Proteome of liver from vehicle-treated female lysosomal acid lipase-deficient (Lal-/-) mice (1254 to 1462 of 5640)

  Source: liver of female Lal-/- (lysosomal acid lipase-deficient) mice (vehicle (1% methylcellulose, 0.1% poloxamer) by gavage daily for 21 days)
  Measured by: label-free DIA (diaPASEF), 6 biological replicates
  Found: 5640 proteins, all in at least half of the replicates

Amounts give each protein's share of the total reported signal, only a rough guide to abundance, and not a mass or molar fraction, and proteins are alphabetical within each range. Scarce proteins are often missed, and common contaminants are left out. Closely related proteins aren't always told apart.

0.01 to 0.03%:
ATP-binding cassette sub-family C member 3 (Abcc3); ATP-binding cassette sub-family E member 1 (Abce1); Isobutyryl-CoA dehydrogenase, mitochondrial (Acad8); Short/branched chain specific acyl-CoA dehydrogenase, mitochondrial (Acadsb); Alpha-centractin (Actr1a); Acireductone dioxygenase (Adi1); Adenylosuccinate synthetase isozyme 1 (Adss1); Afadin (Afdn); Guanidino acid hydrolase, mitochondrial (Agmat); Activator of 90 kDa heat shock protein ATPase homolog 1 (Ahsa1); Arachidonate 5-lipoxygenase-activating protein (Alox5ap); THO complex subunit 4 (Alyref); Annexin A11 (Anxa11); AP-1 complex subunit gamma-1 (Ap1g1); AP-2 complex subunit alpha-1 (Ap2a1); Beta-2-glycoprotein 1 (Apoh); Actin-related protein 2/3 complex subunit 5-like protein (Arpc5l); Outer mitochondrial transmembrane helix translocase (Atad1); Ubiquitin-like modifier-activating enzyme ATG7 (Atg7).
Sodium/potassium-transporting ATPase subunit alpha-3 (Atp1a3); V-type proton ATPase 116 kDa subunit a 1 (Atp6v0a1); Tyrosine-protein kinase BAZ1B (Baz1b); 3'(2'),5'-bisphosphate nucleotidase 1 (Bpnt1); Complement C1q subcomponent subunit C (C1qc); Complement C4-B (C4b); Calcium-binding protein 39 (Cab39); Calcium/calmodulin-dependent protein kinase type II subunit delta (Camk2d); Cathelicidin antimicrobial peptide (Camp); Calpain-1 catalytic subunit (Capn1); Carbonyl reductase [NADPH] 3 (Cbr3); Chromobox protein homolog 3 (Cbx3); Platelet glycoprotein 4 (Cd36); H-2 class II histocompatibility antigen gamma chain (Cd74); Ceramide synthase 2 (Cers2); Carboxylesterase 1F (Ces1f); MICOS complex subunit Mic19 (Chchd3); Calcium-activated chloride channel regulator 3A-1 (Clca3a1); ATP-dependent Clp protease proteolytic subunit, mitochondrial (Clpp).
Citramalyl-CoA lyase, mitochondrial (Clybl); N-acylneuraminate cytidylyltransferase (Cmas); Cytochrome c oxidase assembly factor 3 homolog, mitochondrial (Coa3); Collagen alpha-1(XII) chain (Col12a1); COP9 signalosome complex subunit 3 (Cops3); Coronin-7 (Coro7); Protein CREG1 (Creg1); Tyrosine-protein kinase CSK (Csk); Casein kinase II subunit alpha (Csnk2a1); Catenin alpha-1 (Ctnna1); Protein CutA (Cuta); Cytochrome P450 2C37 (Cyp2c37); Cytochrome P450 4V2 (Cyp4v2); Aromatic-L-amino-acid decarboxylase (Ddc); Protein DDI1 homolog 2 (Ddi2); ATP-dependent RNA helicase DDX1 (Ddx1); Dynamin-3 (Dnm3); Developmentally-regulated GTP-binding protein 2 (Drg2); Dual specificity protein phosphatase 3 (Dusp3).
Cytoplasmic dynein 1 light intermediate chain 1 (Dync1li1); Dynein light chain 1, cytoplasmic (Dynll1); Delta(3,5)-Delta(2,4)-dienoyl-CoA isomerase, mitochondrial (Ech1); Ethylmalonyl-CoA decarboxylase (Echdc1); EH domain-containing protein 4 (Ehd4); Eukaryotic translation initiation factor 3 subunit A (Eif3a); Eukaryotic translation initiation factor 3 subunit B (Eif3b); Eukaryotic translation initiation factor 3 subunit E (Eif3e); Eukaryotic translation initiation factor 3 subunit G (Eif3g); Eukaryotic translation initiation factor 3 subunit H (Eif3h); Eukaryotic translation initiation factor 3 subunit L (Eif3l); Eukaryotic translation initiation factor 5B (Eif5b); EMILIN-1 (Emilin1); Endonuclease G, mitochondrial (Endog); Band 4.1-like protein 2 (Epb41l2); Endoplasmic reticulum-Golgi intermediate compartment protein 1 (Ergic1); Ezrin (Ezr); Acyl-CoA (8-3)-desaturase (Fads1); Fatty acid desaturase 6 (Fads6).
Constitutive coactivator of PPAR-gamma-like protein 1 (FAM120A); Phenylalanine--tRNA ligase alpha subunit (Farsa); Ferrochelatase, mitochondrial (Fech); Four and a half LIM domains protein 1 (Fhl1); Glucokinase regulatory protein (Gckr); Gap junction beta-1 protein (Gjb1); Glycerol kinase (Gk); GMP synthase [glutamine-hydrolyzing] (Gmps); Guanine nucleotide-binding protein G(s) subunit alpha isoforms short (Gnas); Glycerol-3-phosphate dehydrogenase, mitochondrial (Gpd2); Eukaryotic peptide chain release factor GTP-binding subunit ERF3A (Gspt1); Hydroxyacylglutathione hydrolase, mitochondrial (Hagh); Histidine ammonia-lyase (Hal); Histone deacetylase 1 (Hdac1); Heme oxygenase 2 (Hmox2); Heterogeneous nuclear ribonucleoprotein D-like (Hnrnpdl); Heterogeneous nuclear ribonucleoprotein U-like protein 2 (Hnrnpul2); GTPase HRas (Hras); Isoamyl acetate-hydrolyzing esterase 1 homolog (Iah1).
Ubiquitin-like protein ISG15 (Isg15); Isochorismatase domain-containing protein 2A (Isoc2a); BTB/POZ domain-containing protein KCTD12 (Kctd12); Glycine N-acyltransferase-like protein Keg1 (Keg1); Importin subunit alpha-4 (Kpna3); Laminin subunit alpha-1 (Lama1); Lanosterol synthase (Lss); Acyl-protein thioesterase 2 (Lypla2); Amine oxidase [flavin-containing] A (Maoa); Microtubule-associated protein 1S (Map1s); Mitogen-activated protein kinase 3 (Mapk3); Microtubule-associated protein RP/EB family member 2 (Mapre2); S-adenosylmethionine synthase isoform type-2 (Mat2a); Methylcrotonoyl-CoA carboxylase subunit alpha, mitochondrial (Mccc1); Methylcrotonoyl-CoA carboxylase beta chain, mitochondrial (Mccc2); Malignant T-cell-amplified sequence 1 (Mcts1); Magnesium-dependent phosphatase 1 (Mdp1); Methionine aminopeptidase 2 (Metap2); Mitochondrial peptide methionine sulfoxide reductase (Msra).
MYG1 exonuclease (Myg1); Nucleosome assembly protein 1-like 4 (Nap1l4); Gamma-soluble NSF attachment protein (Napg); NADH dehydrogenase [ubiquinone] 1 alpha subcomplex subunit 2 (Ndufa2); NADH dehydrogenase [ubiquinone] 1 beta subcomplex subunit 10 (Ndufb10); NADH dehydrogenase [ubiquinone] 1 beta subcomplex subunit 8, mitochondrial (Ndufb8); NADH dehydrogenase [ubiquinone] 1 beta subcomplex subunit 9 (Ndufb9); NADH dehydrogenase [ubiquinone] iron-sulfur protein 2, mitochondrial (Ndufs2); NADH dehydrogenase [ubiquinone] flavoprotein 1, mitochondrial (Ndufv1); Ubiquitin-like protein NEDD8 (Nedd8); NIF3-like protein 1 (Nif3l1); Omega-amidase NIT2 (Nit2); Probable aminopeptidase NPEPL1 (Npepl1); Puromycin-sensitive aminopeptidase (Npepps); Nuclear protein localization protein 4 homolog (Nploc4); NAD(P)H dehydrogenase [quinone] 1 (Nqo1); 5'(3')-deoxyribonucleotidase, cytosolic type (Nt5c); Cleavage and polyadenylation specificity factor subunit 5 (Nudt21); Platelet-activating factor acetylhydrolase IB subunit alpha1 (Pafah1b3).
Choline-phosphate cytidylyltransferase A (Pcyt1a); Programmed cell death protein 6 (Pdcd6); Astrocytic phosphoprotein PEA-15 (Pea15); Phosphatidylinositol transfer protein beta isoform (Pitpnb); 1-phosphatidylinositol 4,5-bisphosphate phosphodiesterase gamma-2 (Plcg2); Plasminogen (Plg); Plasminogen receptor (KT) (Plgrkt); Pyridoxal phosphate homeostasis protein (Plpbp); Serum paraoxonase/arylesterase 2 (Pon2); Serine/threonine-protein phosphatase PP1-alpha catalytic subunit (Ppp1ca); Serine/threonine-protein phosphatase PP1-gamma catalytic subunit (Ppp1cc); Serine/threonine-protein phosphatase 2A catalytic subunit alpha isoform (Ppp2ca); Guanine nucleotide-exchange factor SEC12 (Preb); Proline dehydrogenase 1, mitochondrial (Prodh); Pre-mRNA-processing factor 19 (Prpf19); Pre-mRNA-processing factor 6 (Prpf6); Proteasome subunit beta type-2 (Psmb2); Proteasome subunit beta type-5 (Psmb5); Proteasome subunit beta type-8 (Psmb8).
26S proteasome non-ATPase regulatory subunit 6 (Psmd6); 26S proteasome non-ATPase regulatory subunit 7 (Psmd7); N-acetyltaurine hydrolase (Pter); Prostaglandin E synthase 3 (Ptges3); Peroxisomal membrane protein 4 (Pxmp4); Glycogen phosphorylase, brain form (Pygb); KH domain-containing RNA-binding protein QKI (Qki); Ras-related protein Rab-35 (Rab35); UV excision repair protein RAD23 homolog B (Rad23b); Receptor expression-enhancing protein 6 (Reep6); Large ribosomal subunit protein eL32 (Rpl32); Large ribosomal subunit protein eL42 (Rpl36a); Ras-related GTP-binding protein A (Rraga); Ras suppressor protein 1 (Rsu1); Protein S100-A8 (S100a8); Ribosome maturation protein SBDS (Sbds); SERPINE1 mRNA-binding protein 1 (Serbp1); Heparin cofactor 2 (Serpind1); Sideroflexin-3 (Sfxn3).
Adapter Sh3bgrl (Sh3bgrl); Monocarboxylate transporter 1 (Slc16a1); Electrogenic aspartate/glutamate antiporter SLC25A12, mitochondrial (Slc25a12); Cyclic GMP-AMP phosphodiesterase SMPDL3A (Smpdl3a); Small nuclear ribonucleoprotein Sm D2 (Snrpd2); Small nuclear ribonucleoprotein E (Snrpe); Beta-2-syntrophin (Sntb2); NHP2-like protein 1 (Snu13); Sorting nexin-9 (Snx9); Sorbin and SH3 domain-containing protein 2 (Sorbs2); Maspardin (Spg21); Signal recognition particle receptor subunit beta (Srprb); StAR-related lipid transfer protein 5 (Stard5); Serine-threonine kinase receptor-associated protein (Strap); Syntaxin-12 (Stx12); Serine/threonine-protein kinase TAO3 (Taok3); TAR DNA-binding protein 43 (Tardbp); Transferrin receptor protein 1 (Tfrc); Tropomodulin-3 (Tmod3).
Protein disulfide-isomerase TMX3 (Tmx3); Mitochondrial import receptor subunit TOM34 (Tomm34); Mitochondrial import receptor subunit TOM40 homolog (Tomm40); Torsin-1A-interacting protein 1 (Tor1aip1); Tumor protein D54 (Tpd52l2); Thiopurine S-methyltransferase (Tpmt); Tripeptidyl-peptidase 2 (Tpp2); Trafficking protein particle complex subunit 3 (Trappc3); Transcription intermediary factor 1-alpha (Trim24); Transcription intermediary factor 1-beta (Trim28); Multifunctional methyltransferase subunit TRM112-like protein (Trmt112); SUMO-activating enzyme subunit 2 (Uba2); Ubiquitin-conjugating enzyme E2 K (Ube2k); NEDD8-conjugating enzyme Ubc12 (Ube2m); E3 UFM1-protein ligase 1 (Ufl1); Ubiquitin carboxyl-terminal hydrolase 14 (Usp14); Xylulose kinase (Xylb); Y-box-binding protein 1 (Ybx1); 14-3-3 protein theta (Ywhaq).